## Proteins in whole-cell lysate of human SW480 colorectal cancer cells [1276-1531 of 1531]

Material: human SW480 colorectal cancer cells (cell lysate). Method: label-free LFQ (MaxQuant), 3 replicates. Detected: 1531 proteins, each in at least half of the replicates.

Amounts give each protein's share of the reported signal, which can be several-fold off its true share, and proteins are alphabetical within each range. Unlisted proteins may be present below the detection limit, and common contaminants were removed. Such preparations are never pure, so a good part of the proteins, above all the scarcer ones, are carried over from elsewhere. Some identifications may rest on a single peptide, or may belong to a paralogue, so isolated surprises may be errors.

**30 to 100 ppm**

| gene | protein name | annotated in |
| --- | --- | --- |
| ACO1 | Cytoplasmic aconitate hydratase | cytoplasm and cytosol |
| ADISSP | Adipose-secreted signaling protein | secreted |
| AIP | AH receptor-interacting protein | cytoplasm |
| BAG6 | Large proline-rich protein BAG6 |  |
| CALU | Calumenin | endoplasmic reticulum and Golgi |
| CNDP2 | Cytosolic non-specific dipeptidase | cytoplasm |
| CNOT1 | CCR4-NOT transcription complex subunit 1 | cytoplasm and p-body |
| COPS2 | COP9 signalosome complex subunit 2 | cytoplasm and nucleus |
| CTSC | Dipeptidyl peptidase 1 | lysosome |
| DCTN2 | Dynactin subunit 2 | cytoplasm and cytoskeleton |
| FAR1 | Fatty acyl-CoA reductase 1 | peroxisome |
| IFT25 | Intraflagellar transport protein 25 homolog | cell projection and cilium |
| IPO11 | Importin-11 |  |
| KIF4A | Chromosome-associated kinesin KIF4A | nucleus and cytoplasm |
| LIMS4 | LIM and senescent cell antigen-like-containing domain protein |  |
| LRRFIP1 | Leucine-rich repeat flightless-interacting protein 1 | nucleus and cytoplasm |
| LYPLA2 | Acyl-protein thioesterase 2 | cytoplasm |
| MRPS23 | 28S ribosomal protein S23, mitochondrial |  |
| NDUFAF2 | NADH dehydrogenase [ubiquinone] 1 alpha subcomplex assembly factor 2 | mitochondrion |
| OGDH | 2-oxoglutarate dehydrogenase, mitochondrial |  |
| PARVA | Alpha-parvin (Parvin, alpha, isoform CRA_c) |  |
| PELP1 | Proline-, glutamic acid- and leucine-rich protein 1 |  |
| PKP2 | Plakophilin-2 | nucleus and cell junction |
| POLA2 | DNA polymerase alpha subunit B | nucleus |
| PQBP1 | Polyglutamine-binding protein 1 | nucleus and cytoplasmic granule |
| RAB5A | Ras-related protein Rab-5A | cell membrane and early endosome membrane |
| RALA | Ras-related protein Ral-A | cell membrane and cleavage furrow |
| RAVER1 | Ribonucleoprotein PTB-binding 1 |  |
| RHOB | Rho-related GTP-binding protein RhoB | late endosome membrane and cell membrane |
| RNASEH2C | Ribonuclease H2 subunit C |  |
| ROCK2 | Rho-associated protein kinase 2 | cytoplasm and cell membrane |
| SART3 | Spliceosome associated factor 3, U4/U6 recycling protein | nucleus and nucleoplasm |
| SEC61B | Protein transport protein Sec61 subunit beta | endoplasmic reticulum |
| STK4 | Serine/threonine-protein kinase 4 | cytoplasm and nucleus |
| SYNGR2 | Synaptogyrin-2 | cytoplasmic vesicle membrane and cytoplasmic vesicle |
| TXNDC9 | Thioredoxin domain-containing protein 9 | cytoplasm and nucleus |
| UFD1 | Ubiquitin recognition factor in ER-associated degradation protein 1 |  |
| ZNF326 | DBIRD complex subunit ZNF326 | nucleus |

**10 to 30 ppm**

| gene | description | annotated in |
| --- | --- | --- |
| AAGAB | Alpha- and gamma-adaptin-binding protein p34 | cytoplasm and cytosol |
| ABHD10 | Palmitoyl-protein thioesterase ABHD10, mitochondrial | mitochondrion |
| ACADM |  |  |
| ACOX1 | Peroxisomal acyl-coenzyme A oxidase 1 | peroxisome |
| ACSL3 | Fatty acid CoA ligase Acsl3 | mitochondrion and peroxisome |
| ADD1 | Alpha-adducin |  |
| ADI1 | Acireductone dioxygenase | cytoplasm and nucleus |
| AFDN | Afadin | cell junction and adherens junction |
| AGPS | Alkyldihydroxyacetonephosphate synthase, peroxisomal | peroxisome |
| ALDH1A3 | Retinaldehyde dehydrogenase 3 | cytoplasm |
| AP3B1 | AP-3 complex subunit beta-1 | cytoplasmic vesicle and clathrin-coated vesicle membrane |
| APOBEC3B | DNA dC->dU-editing enzyme APOBEC-3B |  |
| ARF5 | ADP-ribosylation factor 5 | Golgi and cytoplasm |
| ARFIP1 | Arfaptin-1 | Golgi |
| ARL8B | ADP-ribosylation factor-like protein 8B | late endosome membrane and lysosome |
| ARPC1A | Actin-related protein 2/3 complex subunit 1A | cytoplasm and cytoskeleton |
| ATP1B1 | Sodium/potassium-transporting ATPase subunit beta-1 | cell membrane and apical cell membrane |
| ATP6V1D | V-type proton ATPase subunit D |  |
| ATP6V1E1 | V-type proton ATPase subunit E 1 | apical cell membrane and cytoplasmic vesicle |
| ATP6V1G1 | V-type proton ATPase subunit G 1 | apical cell membrane |
| B2M | Beta-2-microglobulin | secreted and cell surface |
| BAIAP2 | BAR/IMD domain-containing adapter protein 2 | cytoplasm and membrane |
| BDH1 | D-beta-hydroxybutyrate dehydrogenase, mitochondrial |  |
| BRI3BP | BRI3-binding protein | mitochondrion |
| BYSL | Bystin |  |
| C11orf54 | Ester hydrolase C11orf54 |  |
| CARS2 | Probable cysteine--tRNA ligase, mitochondrial | mitochondrion |
| CASK | Peripheral plasma membrane protein CASK | nucleus and cytoplasm |
| CD46 | Membrane cofactor protein | cytoplasmic vesicle and secretory vesicle |
| CDH1 | Cadherin-1 | cell junction and adherens junction |
| CDK5 | Cyclin-dependent kinase 5 | cytoplasm and nucleus |
| CELF1 | CUG triplet repeat, RNA binding protein 1, isoform CRA_c (CUGBP Elav-like family member 1) |  |
| CHERP | Calcium homeostasis endoplasmic reticulum protein |  |
| CHID1 | Chitinase domain-containing protein 1 | secreted and lysosome |
| CHMP1A | Charged multivesicular body protein 1a |  |
| CHMP1B | Charged multivesicular body protein 1b | cytoplasm and cytosol |
| CHP1 | Calcineurin B homologous protein 1 | nucleus and cytoplasm |
| CIRBP | Cold-inducible RNA-binding protein |  |
| CLPX | ATP-dependent clpX-like chaperone, mitochondrial | mitochondrion |
| CMAS | N-acylneuraminate cytidylyltransferase | nucleus |
| CNOT9 | CCR4-NOT transcription complex subunit 9 | nucleus and cytoplasm |
| CSTF2 | Cleavage stimulation factor subunit 2 |  |
| CTNNBL1 | Beta-catenin-like protein 1 | nucleus and cytoplasm |
| DERA | Deoxyribose-phosphate aldolase |  |
| DHRS7B | Dehydrogenase/reductase SDR family member 7B | endoplasmic reticulum |
| DHX38 | Pre-mRNA-splicing factor ATP-dependent RNA helicase PRP16 | nucleus |
| DNAJC7 | DnaJ homolog subfamily C member 7 |  |
| DYNC1LI1 | Cytoplasmic dynein 1 light intermediate chain 1 | cytoplasm and chromosome |
| DYNLRB1 | Dynein light chain roadblock-type 1 | cytoplasm and cytoskeleton |
| EIF2AK2 | Interferon-induced, double-stranded RNA-activated protein kinase | cytoplasm and nucleus |
| EIF2B2 | Translation initiation factor eIF2B subunit beta | cytoplasm and cytosol |
| EIF2B4 | Translation initiation factor eIF-2B subunit delta |  |
| ENOPH1 | Enolase-phosphatase E1 | cytoplasm and nucleus |
| EPB41 | Protein 4.1 | cytoplasm and cytoskeleton |
| EPS8L3 | Epidermal growth factor receptor kinase substrate 8-like protein 3 | cytoplasm |
| EXOC2 | Exocyst complex component 2 | midbody and midbody ring |
| EXOSC7 | Exosome complex component RRP42 | nucleus and nucleolus |
| EXOSC8 | Exosome complex component RRP43 | cytoplasm and nucleus |
| FAHD1 | Oxaloacetate tautomerase FAHD1, mitochondrial | mitochondrion and cytoplasm |
| FAM98B | Protein FAM98B | nucleus and cytoplasm |
| FBXO2 | F-box only protein 2 | cytoplasm and microsome membrane |
| FIBP | Acidic fibroblast growth factor intracellular-binding protein | nucleus and endomembrane system |
| GBE1 | 1,4-alpha-glucan-branching enzyme |  |
| GCLM | Glutamate--cysteine ligase regulatory subunit |  |
| GNAQ | Guanine nucleotide-binding protein G(q) subunit alpha | cell membrane and Golgi |
| HCCS | Holocytochrome c-type synthase | mitochondrion and membrane |
| HDHD5 | Haloacid dehalogenase-like hydrolase domain-containing 5 |  |
| HEBP1 | Heme-binding protein 1 |  |
| HIBADH | 3-hydroxyisobutyrate dehydrogenase, mitochondrial | mitochondrion |
| HIGD2A | HIG1 domain family member 2A, mitochondrial | mitochondrion |
| HK1 | Hexokinase-1 | mitochondrion and cytoplasm |
| HMGN2 | Non-histone chromosomal protein HMG-17 | nucleus and cytoplasm |
| HMGN5 | High mobility group nucleosome-binding domain-containing protein 5 |  |
| HMOX2 | Heme oxygenase 2 |  |
| HP1BP3 | Heterochromatin protein 1-binding protein 3 |  |
| HPCAL1 | Hippocalcin-like protein 1 | membrane |
| IARS2 | Isoleucine--tRNA ligase, mitochondrial | mitochondrion |
| IGF2BP2 | Insulin-like growth factor 2 mRNA-binding protein 2 |  |
| KPNA3 | Importin subunit alpha-4 | cytoplasm and nucleus |
| KTN1 | Kinectin | endoplasmic reticulum |
| LACTB2 | Endoribonuclease LACTB2 | mitochondrion |
| LAMTOR1 | Ragulator complex protein LAMTOR1 | lysosome and late endosome membrane |
| LANCL1 | LanC-like protein 1 |  |
| LSM1 | U6 snRNA-associated Sm-like protein LSm1 | cytoplasm and p-body |
| LYN | Tyrosine-protein kinase Lyn | cell membrane and nucleus |
| MAGED2 | Melanoma-associated antigen D2 |  |
| MAVS | Mitochondrial antiviral-signaling protein | mitochondrion and peroxisome |
| MBD3 | Methyl-CpG binding domain protein 3, isoform CRA_b (Methyl-CpG-binding domain protein 3) |  |
| MDC1 | Mediator of DNA damage checkpoint protein 1 | nucleus and chromosome |
| MESD | LRP chaperone MESD | endoplasmic reticulum |
| MRI1 | Methylthioribose-1-phosphate isomerase | nucleus and cytoplasm |
| MRPL1 | Large ribosomal subunit protein uL1m | mitochondrion |
| MRPL11 | Large ribosomal subunit protein uL11m | mitochondrion |
| MRPL20 | Large ribosomal subunit protein bL20m | mitochondrion |
| MRPL22 | 39S ribosomal protein L22, mitochondrial |  |
| MRPL38 | Large ribosomal subunit protein mL38 | mitochondrion |
| MRPL4 | 39S ribosomal protein L4, mitochondrial |  |
| MRPL44 | Large ribosomal subunit protein mL44 | mitochondrion |
| MRPL45 | Large ribosomal subunit protein mL45 | mitochondrion |
| MRPS17 | 28S ribosomal protein S17, mitochondrial |  |
| MRPS25 | 28S ribosomal protein S25, mitochondrial |  |
| MRPS27 | Small ribosomal subunit protein mS27 | cytoplasm and mitochondrion |
| MTDH | Protein LYRIC | endoplasmic reticulum and nucleus |
| MTX2 | Metaxin-2 |  |
| MYO6 | Unconventional myosin-VI |  |
| NAA10 | N-alpha-acetyltransferase 10 |  |
| NAA50 | N-alpha-acetyltransferase 50 |  |
| NAGK | N-acetyl-D-glucosamine kinase |  |
| NCBP1 | Nuclear cap-binding protein subunit 1 | nucleus and cytoplasm |
| NDRG1 | Protein NDRG1 | cytoplasm and cytosol |
| NDRG3 | Protein NDRG3 |  |
| NDUFA12 | NADH dehydrogenase [ubiquinone] 1 alpha subcomplex subunit 12 | mitochondrion |
| NDUFA9 | NADH dehydrogenase [ubiquinone] 1 alpha subcomplex subunit 9, mitochondrial | mitochondrion |
| NUDCD2 | NudC domain-containing protein 2 |  |
| NUP107 | Nuclear pore complex protein Nup107 | nucleus and nuclear pore complex |
| NUP50 | Nuclear pore complex protein Nup50 | nucleus and nuclear pore complex |
| NXN | Nucleoredoxin | cytoplasm and cytosol |
| PAIP1 | Polyadenylate-binding protein-interacting protein 1 |  |
| PCID2 | PCI domain-containing protein 2 | cytoplasm and nucleus |
| PDZD11 | PDZ domain-containing protein 11 | secreted and cytoplasm |
| PFDN5 | Prefoldin subunit 5 | nucleus and cytoplasm |
| PGM1 | Phosphoglucomutase-1 | cytoplasm |
| PHF6 | PHD finger protein 6 (PHD finger protein 6, isoform CRA_d) |  |
| PIN1 | Peptidyl-prolyl cis-trans isomerase (EC 5.2.1.8) |  |
| PIR | Pirin | nucleus and cytoplasm |
| PKP3 | Plakophilin-3 | nucleus and cell junction |
| POLD2 | DNA polymerase delta subunit 2 |  |
| POLE4 | DNA polymerase epsilon subunit 4 | nucleus |
| POMP | Proteasome maturation protein | cytoplasm and cytosol |
| PPIH | Peptidyl-prolyl cis-trans isomerase (PPIase) (EC 5.2.1.8) |  |
| PPP2R5C | Serine/threonine-protein phosphatase 2A 56 kDa regulatory subunit gamma isoform |  |
| PPP5C | Serine/threonine-protein phosphatase (EC 3.1.3.16) |  |
| PRKAG1 | 5'-AMP-activated protein kinase subunit gamma-1 |  |
| PRKRA | Interferon-inducible double-stranded RNA-dependent protein kinase activator A | cytoplasm and perinuclear region |
| PRPF4 | U4/U6 small nuclear ribonucleoprotein Prp4 | nucleus |
| PRPF40A | Pre-mRNA-processing factor 40 homolog A | nucleus |
| PRPS1 | Ribose-phosphate pyrophosphokinase 1 |  |
| PRRC2C | Protein PRRC2C |  |
| PTGR1 | Prostaglandin reductase 1 | cytoplasm |
| PTP4A2 | Protein tyrosine phosphatase type IVA 2 | cell membrane and early endosome |
| PTPMT1 | Phosphatidylglycerophosphatase and protein-tyrosine phosphatase 1 |  |
| PTPN1 | Tyrosine-protein phosphatase non-receptor type (EC 3.1.3.48) |  |
| PTRH2 | Peptidyl-tRNA hydrolase 2, mitochondrial |  |
| PYCARD | Apoptosis-associated speck-like protein containing a CARD | cytoplasm and inflammasome |
| RAB18 | Ras-related protein Rab-18 | endoplasmic reticulum and Golgi |
| RAB35 | Ras-related protein Rab-35 | cell membrane and membrane |
| RAB3B | Ras-related protein Rab-3B | cell membrane and Golgi |
| RAB6D | Ras-related protein Rab-6D |  |
| RBM25 | RNA-binding protein 25 | nucleus and cytoplasm |
| RBX1 | E3 ubiquitin-protein ligase RBX1 | cytoplasm and nucleus |
| RFC5 | Replication factor C subunit 5 | nucleus |
| RIF1 | Telomere-associated protein RIF1 |  |
| RMDN1 | Regulator of microtubule dynamics protein 1 |  |
| RNASEH2B | Ribonuclease H2 subunit B | nucleus |
| RP2 | Protein XRP2 | cell membrane and cell projection |
| RPA2 | Replication protein A 32 kDa subunit | nucleus and pml body |
| RPAP3 | RNA polymerase II-associated protein 3 |  |
| SCAF4 | SR-related and CTD-associated factor 4 | nucleus |
| SCP2 | Non-specific lipid-transfer protein |  |
| SCRN1 | Secernin-1 | cytoplasm |
| SEC23B | Protein transport protein Sec23B | cytoplasmic vesicle and copii-coated vesicle membrane |
| SEH1L | Nucleoporin SEH1 |  |
| SEPHS1 | Selenide, water dikinase 1 | cell membrane and nucleus |
| SF3B5 | Splicing factor 3B subunit 5 | nucleus |
| SGPL1 | Sphingosine-1-phosphate lyase 1 | endoplasmic reticulum |
| SLC25A1 | Tricarboxylate transport protein, mitochondrial | mitochondrion |
| SLC25A4 | ADP/ATP translocase 1 | mitochondrion and membrane |
| SLC29A1 | Equilibrative nucleoside transporter 1 | basolateral cell membrane and apical cell membrane |
| SLC4A7 | Anion exchange protein |  |
| SLTM | SAFB-like transcription modulator |  |
| SPCS3 | Signal peptidase complex subunit 3 | endoplasmic reticulum |
| SSR1 | Translocon-associated protein subunit alpha |  |
| STRA6 | Stimulated by retinoic acid gene 6 protein homolog |  |
| SUPT6H | Transcription elongation factor SPT6 | nucleus |
| TCERG1 | Transcription elongation regulator 1 (Transcription elongation regulator 1, isoform CRA_c) |  |
| TCOF1 | Treacle protein |  |
| TGFBI | Transforming growth factor-beta-induced protein ig-h3 | secreted and extracellular space |
| THOC6 | THO complex subunit 6 | nucleus |
| TIMM44 | Mitochondrial import inner membrane translocase subunit TIM44 |  |
| TM9SF2 | Transmembrane 9 superfamily member 2 | endosome membrane and Golgi |
| TMED2 | Transmembrane emp24 domain-containing protein 2 |  |
| TNKS1BP1 | 182 kDa tankyrase-1-binding protein | nucleus and cytoplasm |
| TNPO3 | Transportin-3 | nucleus and cytoplasm |
| TPM1 | Tropomyosin 1 (Alpha), isoform CRA_m (Tropomyosin alpha-1 chain) |  |
| TPM2 | Tropomyosin beta chain |  |
| TRAPPC3 | Trafficking protein particle complex subunit 3 | Golgi and endoplasmic reticulum |
| TRMT10C | tRNA methyltransferase 10 homolog C | mitochondrion |
| TRMT61A | tRNA (adenine(58)-N(1))-methyltransferase catalytic subunit TRMT61A | nucleus |
| TSG101 | Tumor susceptibility gene 101 protein | cytoplasm and early endosome membrane |
| TXLNA | Alpha-taxilin |  |
| UBR4 | E3 ubiquitin-protein ligase UBR4 | cytoplasm and cytoskeleton |
| UGGT1 | UDP-glucose:glycoprotein glucosyltransferase 1 | endoplasmic reticulum |
| UMPS | Uridine 5'-monophosphate synthase |  |
| UROD | Uroporphyrinogen decarboxylase | cytoplasm and cytosol |
| UTP14A | U3 small nucleolar RNA-associated protein 14 homolog A | nucleus and nucleolus |
| UTP15 | U3 small nucleolar RNA-associated protein 15 homolog | nucleus and nucleolus |
| UTP18 | U3 small nucleolar RNA-associated protein 18 homolog | nucleus and nucleolus |
| VAMP8 | Vesicle-associated membrane protein 8 | lysosome and early endosome membrane |
| VPS25 | Vacuolar protein-sorting-associated protein 25 | cytoplasm and endosome membrane |
| VPS28 | Vacuolar protein sorting-associated protein 28 homolog | cell membrane and late endosome membrane |
| WDR36 | WD repeat-containing protein 36 | nucleus and nucleolus |
| WDR43 | WD repeat-containing protein 43 | nucleus and nucleolus |
| XPOT | Exportin-T | nucleus and cytoplasm |
| YES1 | Tyrosine-protein kinase (EC 2.7.10.2) |  |

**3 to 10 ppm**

| gene | name | annotated in |
| --- | --- | --- |
| BROX | BRO1 domain-containing protein BROX | nucleus |
| CDC123 | Translation initiation factor eIF2 assembly protein | cytoplasm |
| CMIP | C-Maf-inducing protein | nucleus and cytoplasm |
| DHODH | Dihydroorotate dehydrogenase (quinone), mitochondrial | mitochondrion |
| DOCK7 | Dedicator of cytokinesis protein 7 | cell projection and axon |
| ECPAS | Proteasome adapter and scaffold protein ECM29 |  |
| MICAL3 | [F-actin]-monooxygenase MICAL3 | cytoplasm and cell cortex |
| NHLRC2 | NHL repeat-containing protein 2 | cytoplasm and cytosol |
| PAK1 | Serine/threonine-protein kinase PAK 1 | cytoplasm and cell junction |
| POLR2C | DNA-directed RNA polymerase II subunit RPB3 | nucleus |
| SNAP23 | Synaptosomal-associated protein 23 | cell membrane and synapse |
| TFB1M | Dimethyladenosine transferase 1, mitochondrial | mitochondrion |
| WDR3 | WD repeat-containing protein 3 | nucleus and nucleolus |
| ZW10 | Centromere/kinetochore protein zw10 homolog | cytoplasm and endoplasmic reticulum |